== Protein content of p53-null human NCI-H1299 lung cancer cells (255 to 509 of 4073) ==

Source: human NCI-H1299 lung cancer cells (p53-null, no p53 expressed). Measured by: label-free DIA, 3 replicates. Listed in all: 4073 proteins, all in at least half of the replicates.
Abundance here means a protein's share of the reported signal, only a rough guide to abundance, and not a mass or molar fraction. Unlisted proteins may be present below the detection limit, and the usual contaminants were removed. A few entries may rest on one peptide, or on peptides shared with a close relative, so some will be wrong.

• HACD3 (Very-long-chain (3R)-3-hydroxyacyl-CoA dehydratase 3) [Q9P035] | 0.063%
• DUT (Deoxyuridine 5'-triphosphate nucleotidohydrolase, mitochondrial) [P33316] | 0.063%
• PCNA (Proliferating cell nuclear antigen) [P12004] | 0.063%
• RPL24 (Large ribosomal subunit protein eL24) [P83731] | 0.062%
• GMPS (GMP synthase [glutamine-hydrolyzing]) [P49915] | 0.062%
• LAP3 (Cytosol aminopeptidase) [P28838] | 0.062%
• ARF1 (ADP-ribosylation factor 1) [P84077] | 0.062%
• CANX (Calnexin) [P27824] | 0.062%
• FLNC (Filamin-C) [Q14315] | 0.061%
• HSD17B10 (3-hydroxyacyl-CoA dehydrogenase type-2) [Q99714] | 0.061%
• CS (Citrate synthase, mitochondrial) [O75390] | 0.061%
• HSPA4 (Heat shock 70 kDa protein 4) [P34932] | 0.061%
• MYBBP1A (Myb-binding protein 1A) [Q9BQG0] | 0.061%
• RPL17 (Large ribosomal subunit protein uL22) [P18621] | 0.06%
• RPS6 (Small ribosomal subunit protein eS6) [P62753] | 0.06%
• CSTB (Cystatin-B) [P04080] | 0.06%
• PSMB1 (Proteasome subunit beta type-1) [P20618] | 0.059%
• RPS12 (Small ribosomal subunit protein eS12) [P25398] | 0.059%
• NUDC (Nuclear migration protein nudC) [Q9Y266] | 0.059%
• RPS5 (Small ribosomal subunit protein uS7) [P46782] | 0.059%
• RPLP1 (Large ribosomal subunit protein P1) [P05386] | 0.059%
• RAB11B (Ras-related protein Rab-11B) [Q15907] | 0.059%
• ELOB (Elongin-B) [Q15370] | 0.059%
• PDIA4 (Protein disulfide-isomerase A4) [P13667] | 0.058%
• HNRNPDL (Heterogeneous nuclear ribonucleoprotein D-like) [O14979] | 0.058%
• PRMT1 (Protein arginine N-methyltransferase 1) [Q99873] | 0.057%
• NAMPT (Nicotinamide phosphoribosyltransferase) [P43490] | 0.057%
• VCL (Vinculin) [P18206] | 0.057%
• ACP1 (Low molecular weight phosphotyrosine protein phosphatase) [P24666] | 0.057%
• NONO (Non-POU domain-containing octamer-binding protein) [Q15233] | 0.057%
• DARS1 (Aspartate--tRNA ligase, cytoplasmic) [P14868] | 0.056%
• PTMS (Parathymosin) [P20962] | 0.056%
• MCM3 (DNA replication licensing factor MCM3) [P25205] | 0.056%
• RPL10A (Large ribosomal subunit protein uL1) [P62906] | 0.055%
• U2AF2 (Splicing factor U2AF 65 kDa subunit) [P26368] | 0.055%
• PABPN1 (Polyadenylate-binding protein 2) [Q86U42] | 0.055%
• HNRNPL (Heterogeneous nuclear ribonucleoprotein L) [P14866] | 0.055%
• P3H4 (Endoplasmic reticulum protein SC65) [Q92791] | 0.055%
• RPL8 (Large ribosomal subunit protein uL2) [P62917] | 0.054%
• ILF3 (Interleukin enhancer-binding factor 3) [Q12906] | 0.054%
• RPL3 (Large ribosomal subunit protein uL3) [P39023] | 0.054%
• RNH1 (Ribonuclease inhibitor) [P13489] | 0.054%
• MCM2 (DNA replication licensing factor MCM2) [P49736] | 0.054%
• DLST (Dihydrolipoyllysine-residue succinyltransferase component of 2-oxoglutarate dehydrogenase complex, mitochondrial) [P36957] | 0.053%
• ARHGDIA (Rho GDP-dissociation inhibitor 1) [P52565] | 0.053%
• ERP29 (Endoplasmic reticulum resident protein 29) [P30040] | 0.053%
• RPL9 (Large ribosomal subunit protein uL6) [P32969] | 0.053%
• UAP1 (UDP-N-acetylhexosamine pyrophosphorylase) [Q16222] | 0.052%
• SNRPGP15/SNRPG (Putative small nuclear ribonucleoprotein G-like protein 15) [A8MWD9] | 0.052%
• AHCYL2 (Adenosylhomocysteinase 3) [Q96HN2] | 0.052%
• UBE2K (Ubiquitin-conjugating enzyme E2 K) [P61086] | 0.052%
• RPL5 (Large ribosomal subunit protein uL18) [P46777] | 0.052%
• RPS24 (Small ribosomal subunit protein eS24) [P62847] | 0.052%
• MVP (Major vault protein) [Q14764] | 0.052%
• NDUFS2 (NADH dehydrogenase [ubiquinone] iron-sulfur protein 2, mitochondrial) [O75306] | 0.052%
• NOP2 (28S rRNA (cytosine(4447)-C(5))-methyltransferase) [P46087] | 0.051%
• SRP14 (Signal recognition particle 14 kDa protein) [P37108] | 0.051%
• TXNDC5 (Thioredoxin domain-containing protein 5) [Q8NBS9] | 0.051%
• RPL29 (Large ribosomal subunit protein eL29) [P47914] | 0.051%
• TARS1 (Threonine--tRNA ligase 1, cytoplasmic) [P26639] | 0.051%
• DHX9 (ATP-dependent RNA helicase A) [Q08211] | 0.051%
• EIF4B (Eukaryotic translation initiation factor 4B) [P23588] | 0.05%
• HNRNPA3 (Heterogeneous nuclear ribonucleoprotein A3) [P51991] | 0.05%
• ARF4 (ADP-ribosylation factor 4) [P18085] | 0.05%
• PSMF1 (Proteasome inhibitor PI31 subunit) [Q92530] | 0.05%
• CAP1 (Adenylyl cyclase-associated protein 1) [Q01518] | 0.05%
• EEF1A2 (Elongation factor 1-alpha 2) [Q05639] | 0.05%
• CAPZB (F-actin-capping protein subunit beta) [P47756] | 0.05%
• SRSF7 (Serine/arginine-rich splicing factor 7) [Q16629] | 0.049%
• RPS11 (Small ribosomal subunit protein uS17) [P62280] | 0.049%
• MYH10 (Myosin-10) [P35580] | 0.049%
• PEBP1 (Phosphatidylethanolamine-binding protein 1) [P30086] | 0.049%
• PSMD3 (26S proteasome non-ATPase regulatory subunit 3) [O43242] | 0.049%
• ILF2 (Interleukin enhancer-binding factor 2) [Q12905] | 0.049%
• RPS2 (Small ribosomal subunit protein uS5) [P15880] | 0.049%
• MAPRE1 (Microtubule-associated protein RP/EB family member 1) [Q15691] | 0.049%
• RAD23B (UV excision repair protein RAD23 homolog B) [P54727] | 0.048%
• CD44 (CD44 antigen) [P16070] | 0.048%
• FLNB (Filamin-B) [O75369] | 0.048%
• HNRNPF (Heterogeneous nuclear ribonucleoprotein F) [P52597] | 0.048%
• AARS1 (Alanine--tRNA ligase, cytoplasmic) [P49588] | 0.048%
• UBA1 (Ubiquitin-like modifier-activating enzyme 1) [P22314] | 0.048%
• PRKDC (DNA-dependent protein kinase catalytic subunit) [P78527] | 0.047%
• CDC37 (Hsp90 co-chaperone Cdc37) [Q16543] | 0.047%
• RPN1 (Dolichyl-diphosphooligosaccharide--protein glycosyltransferase subunit 1) [P04843] | 0.047%
• CSE1L (Exportin-2) [P55060] | 0.047%
• TLN1 (Talin-1) [Q9Y490] | 0.047%
• HNRNPA1 (Heterogeneous nuclear ribonucleoprotein A1) [P09651] | 0.047%
• YARS1 (Tyrosine--tRNA ligase, cytoplasmic) [P54577] | 0.047%
• PEPD (Xaa-Pro dipeptidase) [P12955] | 0.047%
• PSMA2 (Proteasome subunit alpha type-2) [P25787] | 0.047%
• RPL28 (Large ribosomal subunit protein eL28) [P46779] | 0.047%
• KARS1 (Lysine--tRNA ligase) [Q15046] | 0.046%
• CYCS (Cytochrome c) [P99999] | 0.046%
• EZR (Ezrin) [P15311] | 0.046%
• CAPN2 (Calpain-2 catalytic subunit) [P17655] | 0.046%
• P4HB (Protein disulfide-isomerase) [P07237] | 0.046%
• H2AZ1/H2AZ2 (Histone H2A.Z) [P0C0S5] | 0.046%
• AKR1B1 (Aldo-keto reductase family 1 member B1) [P15121] | 0.046%
• PSMA3 (Proteasome subunit alpha type-3) [P25788] | 0.046%
• ECH1 (Delta(3,5)-Delta(2,4)-dienoyl-CoA isomerase, mitochondrial) [Q13011] | 0.046%
• TMEM33 (Transmembrane protein 33) [P57088] | 0.045%
• PFDN2 (Prefoldin subunit 2) [Q9UHV9] | 0.045%
• NASP (Nuclear autoantigenic sperm protein) [P49321] | 0.045%
• PDHA1 (Pyruvate dehydrogenase E1 component subunit alpha, somatic form, mitochondrial) [P08559] | 0.045%
• EIF2S3 (Eukaryotic translation initiation factor 2 subunit 3) [P41091] | 0.045%
• DDX1 (ATP-dependent RNA helicase DDX1) [Q92499] | 0.045%
• AK1 (Adenylate kinase isoenzyme 1) [P00568] | 0.045%
• SERBP1 (SERPINE1 mRNA-binding protein 1) [Q8NC51] | 0.045%
• SRRM2 (Serine/arginine repetitive matrix protein 2) [Q9UQ35] | 0.045%
• PSMC3 (26S proteasome regulatory subunit 6A) [P17980] | 0.045%
• CAPNS1 (Calpain small subunit 1) [P04632] | 0.045%
• ACTR3 (Actin-related protein 3) [P61158] | 0.045%
• RCC1 (Regulator of chromosome condensation) [P18754] | 0.045%
• SRSF2 (Serine/arginine-rich splicing factor 2) [Q01130] | 0.045%
• PPP1R12A (Protein phosphatase 1 regulatory subunit 12A) [O14974] | 0.044%
• COTL1 (Coactosin-like protein) [Q14019] | 0.044%
• PSMA4 (Proteasome subunit alpha type-4) [P25789] | 0.044%
• SYNCRIP (Heterogeneous nuclear ribonucleoprotein Q) [O60506] | 0.044%
• RPL10 (Large ribosomal subunit protein uL16) [P27635] | 0.044%
• TBCA (Tubulin-specific chaperone A) [O75347] | 0.044%
• MSN (Moesin) [P26038] | 0.044%
• SNRPB/SNRPN (Small nuclear ribonucleoprotein-associated proteins B and B') [P14678] | 0.044%
• CYB5B (Cytochrome b5 type B) [O43169] | 0.044%
• DNAJC19 (Mitochondrial import inner membrane translocase subunit TIM14) [Q96DA6] | 0.044%
• IQGAP1 (Ras GTPase-activating-like protein IQGAP1) [P46940] | 0.044%
• LSM3 (U6 snRNA-associated Sm-like protein LSm3) [P62310] | 0.044%
• TIMM13 (Mitochondrial import inner membrane translocase subunit Tim13) [Q9Y5L4] | 0.044%
• TRAP1 (Heat shock protein 75 kDa, mitochondrial) [Q12931] | 0.044%
• WDR77 (Methylosome protein WDR77) [Q9BQA1] | 0.044%
• RUVBL1 (RuvB-like 1) [Q9Y265] | 0.044%
• NMT1 (Glycylpeptide N-tetradecanoyltransferase 1) [P30419] | 0.043%
• VDAC1 (Non-selective voltage-gated ion channel VDAC1) [P21796] | 0.043%
• DDOST (Dolichyl-diphosphooligosaccharide--protein glycosyltransferase 48 kDa subunit) [P39656] | 0.043%
• EIF2S2 (Eukaryotic translation initiation factor 2 subunit 2) [P20042] | 0.043%
• PPP2CA (Serine/threonine-protein phosphatase 2A catalytic subunit alpha isoform) [P67775] | 0.043%
• SNU13 (NHP2-like protein 1) [P55769] | 0.043%
• AHSA1 (Activator of 90 kDa heat shock protein ATPase homolog 1) [O95433] | 0.042%
• RPS17 (Small ribosomal subunit protein eS17) [P08708] | 0.042%
• FASN (Fatty acid synthase) [P49327] | 0.042%
• FBL (rRNA 2'-O-methyltransferase fibrillarin) [P22087] | 0.042%
• SHMT2 (Serine hydroxymethyltransferase, mitochondrial) [P34897] | 0.042%
• EIF4A3 (Eukaryotic initiation factor 4A-III) [P38919] | 0.042%
• SFPQ (Splicing factor, proline- and glutamine-rich) [P23246] | 0.042%
• SF3B3 (Splicing factor 3B subunit 3) [Q15393] | 0.042%
• PABPC4 (Polyadenylate-binding protein 4) [Q13310] | 0.041%
• ELAVL1 (ELAV-like protein 1) [Q15717] | 0.041%
• MAP4 (Microtubule-associated protein 4) [P27816] | 0.041%
• PSMC5 (26S proteasome regulatory subunit 8) [P62195] | 0.041%
• VAPA (Vesicle-associated membrane protein-associated protein A) [Q9P0L0] | 0.041%
• SRSF9 (Serine/arginine-rich splicing factor 9) [Q13242] | 0.041%
• ACADVL (Very long-chain specific acyl-CoA dehydrogenase, mitochondrial) [P49748] | 0.041%
• DEK (Protein DEK) [P35659] | 0.04%
• PAIP1 (Polyadenylate-binding protein-interacting protein 1) [Q9H074] | 0.04%
• ATP5PO (ATP synthase peripheral stalk subunit OSCP, mitochondrial) [P48047] | 0.04%
• PRDX3 (Thioredoxin-dependent peroxide reductase, mitochondrial) [P30048] | 0.04%
• ACOT7 (Cytosolic acyl coenzyme A thioester hydrolase) [O00154] | 0.04%
• GSS (Glutathione synthetase) [P48637] | 0.04%
• COX6B1 (Cytochrome c oxidase subunit 6B1) [P14854] | 0.04%
• PPP1R7 (Protein phosphatase 1 regulatory subunit 7) [Q15435] | 0.04%
• COPZ1 (Coatomer subunit zeta-1) [P61923] | 0.04%
• MYG1 (MYG1 exonuclease) [Q9HB07] | 0.04%
• EIF3B (Eukaryotic translation initiation factor 3 subunit B) [P55884] | 0.04%
• TBCB (Tubulin-folding cofactor B) [Q99426] | 0.04%
• STOML2 (Stomatin-like protein 2, mitochondrial) [Q9UJZ1] | 0.04%
• SRP9 (Signal recognition particle 9 kDa protein) [P49458] | 0.04%
• ACO2 (Aconitate hydratase, mitochondrial) [Q99798] | 0.039%
• UBE2N (Ubiquitin-conjugating enzyme E2 N) [P61088] | 0.039%
• DHX15 (ATP-dependent RNA helicase DHX15) [O43143] | 0.039%
• PGM2 (Phosphopentomutase) [Q96G03] | 0.039%
• S100A10 (Protein S100-A10) [P60903] | 0.039%
• SRM (Spermidine synthase) [P19623] | 0.039%
• VDAC2 (Non-selective voltage-gated ion channel VDAC2) [P45880] | 0.039%
• MCM6 (DNA replication licensing factor MCM6) [Q14566] | 0.038%
• HNRNPH3 (Heterogeneous nuclear ribonucleoprotein H3) [P31942] | 0.038%
• U2AF1 (Splicing factor U2AF 35 kDa subunit) [Q01081] | 0.038%
• IARS1 (Isoleucine--tRNA ligase, cytoplasmic) [P41252] | 0.038%
• PGLS (6-phosphogluconolactonase) [O95336] | 0.038%
• DBI (Acyl-CoA-binding protein) [P07108] | 0.038%
• RPL19 (Large ribosomal subunit protein eL19) [P84098] | 0.038%
• CAD (Multifunctional protein CAD) [P27708] | 0.037%
• SKP1 (S-phase kinase-associated protein 1) [P63208] | 0.037%
• PSMD11 (26S proteasome non-ATPase regulatory subunit 11) [O00231] | 0.037%
• SLC25A5 (ADP/ATP translocase 2) [P05141] | 0.037%
• RPL35A (Large ribosomal subunit protein eL33) [P18077] | 0.037%
• UGDH (UDP-glucose 6-dehydrogenase) [O60701] | 0.037%
• PGD (6-phosphogluconate dehydrogenase, decarboxylating) [P52209] | 0.037%
• SUGT1 (Protein SGT1 homolog) [Q9Y2Z0] | 0.037%
• TALDO1 (Transaldolase) [P37837] | 0.037%
• DECR1 (2,4-dienoyl-CoA reductase [(3E)-enoyl-CoA-producing], mitochondrial) [Q16698] | 0.037%
• SNRNP70 (U1 small nuclear ribonucleoprotein 70 kDa) [P08621] | 0.037%
• SSB (Lupus La protein) [P05455] | 0.036%
• PPME1 (Protein phosphatase methylesterase 1) [Q9Y570] | 0.036%
• TUBA1C (Tubulin alpha-1C chain) [Q9BQE3] | 0.036%
• GAGE7/GAGE12F/GAGE12G/… (G antigen 7) [O76087] | 0.036%
• DLD (Dihydrolipoyl dehydrogenase, mitochondrial) [P09622] | 0.036%
• SF1 (Splicing factor 1) [Q15637] | 0.036%
• PFN2 (Profilin-2) [P35080] | 0.036%
• SSRP1 (FACT complex subunit SSRP1) [Q08945] | 0.036%
• HADHB (Trifunctional enzyme subunit beta, mitochondrial) [P55084] | 0.036%
• ARPC4 (Actin-related protein 2/3 complex subunit 4) [P59998] | 0.036%
• RBM14 (RNA-binding protein 14) [Q96PK6] | 0.036%
• PLEC (Plectin) [Q15149] | 0.036%
• PPP2R1A (Serine/threonine-protein phosphatase 2A 65 kDa regulatory subunit A alpha isoform) [P30153] | 0.036%
• RAB7A (Ras-related protein Rab-7a) [P51149] | 0.036%
• SH3BGRL3 (SH3 domain-binding glutamic acid-rich-like protein 3) [Q9H299] | 0.036%
• APEX1 (DNA repair nuclease/redox regulator APEX1) [P27695] | 0.036%
• GAGE2B/GAGE2E/GAGE2A/… (G antigen 2B/2C) [Q13066] | 0.036%
• HLA-C (HLA class I histocompatibility antigen, C alpha chain) [P10321] | 0.036%
• RPL21 (Large ribosomal subunit protein eL21) [P46778] | 0.035%
• LUC7L3 (Luc7-like protein 3) [O95232] | 0.035%
• COX4I1 (Cytochrome c oxidase subunit 4 isoform 1, mitochondrial) [P13073] | 0.035%
• CBR1 (Carbonyl reductase [NADPH] 1) [P16152] | 0.035%
• TCEA1 (Transcription elongation factor A protein 1) [P23193] | 0.035%
• NUTF2 (Nuclear transport factor 2) [P61970] | 0.035%
• DPP3 (Dipeptidyl peptidase 3) [Q9NY33] | 0.035%
• DSTN (Destrin) [P60981] | 0.035%
• PSMB4 (Proteasome subunit beta type-4) [P28070] | 0.035%
• NUDT21 (Cleavage and polyadenylation specificity factor subunit 5) [O43809] | 0.035%
• HPRT1 (Hypoxanthine-guanine phosphoribosyltransferase) [P00492] | 0.035%
• CALU (Calumenin) [O43852] | 0.035%
• RPL15 (Large ribosomal subunit protein eL15) [P61313] | 0.035%
• HPCAL1 (Hippocalcin-like protein 1) [P37235] | 0.035%
• GDI2 (Rab GDP dissociation inhibitor beta) [P50395] | 0.035%
• CNBP (CCHC-type zinc finger nucleic acid binding protein) [P62633] | 0.034%
• MARS1 (Methionine--tRNA ligase, cytoplasmic) [P56192] | 0.034%
• PPP1CA (Serine/threonine-protein phosphatase PP1-alpha catalytic subunit) [P62136] | 0.034%
• PSMB6 (Proteasome subunit beta type-6) [P28072] | 0.034%
• NEDD8 (Ubiquitin-like protein NEDD8) [Q15843] | 0.034%
• DDX3X (ATP-dependent RNA helicase DDX3X) [O00571] | 0.034%
• RARS1 (Arginine--tRNA ligase, cytoplasmic) [P54136] | 0.034%
• GET3 (ATPase GET3) [O43681] | 0.034%
• PSMB5 (Proteasome subunit beta type-5) [P28074] | 0.034%
• LMNB1 (Lamin-B1) [P20700] | 0.034%
• NT5E (5'-nucleotidase) [P21589] | 0.034%
• LRPPRC (Leucine-rich PPR motif-containing protein, mitochondrial) [P42704] | 0.034%
• EIF3G (Eukaryotic translation initiation factor 3 subunit G) [O75821] | 0.034%
• ALYREF (THO complex subunit 4) [Q86V81] | 0.033%
• GRHPR (Glyoxylate reductase/hydroxypyruvate reductase) [Q9UBQ7] | 0.033%
• SDHA (Succinate dehydrogenase [ubiquinone] flavoprotein subunit, mitochondrial) [P31040] | 0.033%
• SRSF11 (Serine/arginine-rich splicing factor 11) [Q05519] | 0.033%
• DNAJA1 (DnaJ homolog subfamily A member 1) [P31689] | 0.033%
• HINT1 (Adenosine 5'-monophosphoramidase HINT1) [P49773] | 0.033%
• DTYMK (Thymidylate kinase) [P23919] | 0.033%
• PSAT1 (Phosphoserine aminotransferase) [Q9Y617] | 0.033%
• MRPS21 (Small ribosomal subunit protein bS21m) [P82921] | 0.033%
• UQCRFS1 (Cytochrome b-c1 complex subunit Rieske, mitochondrial) [P47985] | 0.033%
• RANBP1 (Ran-specific GTPase-activating protein) [P43487] | 0.033%
• SSR1 (Translocon-associated protein subunit alpha) [P43307] | 0.033%
• EIF3J (Eukaryotic translation initiation factor 3 subunit J) [O75822] | 0.032%
• DYNLRB1 (Dynein light chain roadblock-type 1) [Q9NP97] | 0.032%
• RPL35 (Large ribosomal subunit protein uL29) [P42766] | 0.032%
• TTC1 (Tetratricopeptide repeat protein 1) [Q99614] | 0.032%
• LYPLA1 (Acyl-protein thioesterase 1) [O75608] | 0.032%
• NARS1 (Asparagine--tRNA ligase, cytoplasmic) [O43776] | 0.032%